Putative intraflagellar transport protein 81 (C4B63_47g42) in Trypanosoma cruzi [A0A2V2V3C9]

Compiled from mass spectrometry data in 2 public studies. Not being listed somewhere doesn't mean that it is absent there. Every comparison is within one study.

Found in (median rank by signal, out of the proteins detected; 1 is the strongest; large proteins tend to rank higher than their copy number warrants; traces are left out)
- cultured cells  no. 410 of 3200 (1 study)
- cultured cells (Trypanosoma cruzi with Rattus norvegicus)  no. 550 of 3100 (1 study)
- trypomastigotes  no. 990 of 2300 (1 study)

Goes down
- cell-derived trypomastigotes vs epimastigotes [Trypanosoma cruzi Sylvio X10 cell culture-derived trypomastigotes from infected H9-C2 cardiomyocyte cultures vs Trypanosoma cruzi Sylvio X10 epimastigotes from axenic culture]: 1.5× (n=4)